Zymomonas mobilis ZMO0069 (Major tail tube protein)

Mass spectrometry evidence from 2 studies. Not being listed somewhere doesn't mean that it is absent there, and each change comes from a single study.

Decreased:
  Zymomonas mobilis ZM4 cultures in minimal glucose medium | oxygen exposure for 15 min vs anaerobic time zero | 2x (n=3)
  Zymomonas mobilis ZM4 cultures in minimal glucose medium | oxygen exposure for 30 min vs anaerobic time zero | 2.5x (n=3)
  Zymomonas mobilis ZM4 cultures in minimal glucose medium | oxygen exposure for 60 min vs anaerobic time zero | 2.8x (n=3)
  Zymomonas mobilis ZM4 cultures in minimal glucose medium | oxygen exposure for 120 min vs anaerobic time zero | 2.1x (n=3)
  anaerobic minimal-medium cultures of Zymomonas mobilis ZM4 grown on glucose | 15 mM NH4Cl added for 60 min vs N2-fixing control without ammonium | 3.8x (n=2)
  anaerobic minimal-medium cultures of Zymomonas mobilis ZM4 grown on glucose | 15 mM NH4Cl added for 120 min vs N2-fixing control without ammonium | 2.8x (n=2)
  anaerobic minimal-medium cultures of Zymomonas mobilis ZM4 grown on glucose | ammonium-limited shift to N2 fixation (1 h) vs ammonium-replete control at 1 h | 2.5x (n=2)
  anaerobic minimal-medium cultures of Zymomonas mobilis ZM4 grown on glucose | ammonium-limited shift to N2 fixation (2 h) vs ammonium-replete control at 2 h | 2x (n=2)
  anaerobic minimal-medium cultures of Zymomonas mobilis ZM4 grown on glucose | 6 h vs first sample during ammonium-limited shift to N2 fixation | 4.3x (n=3)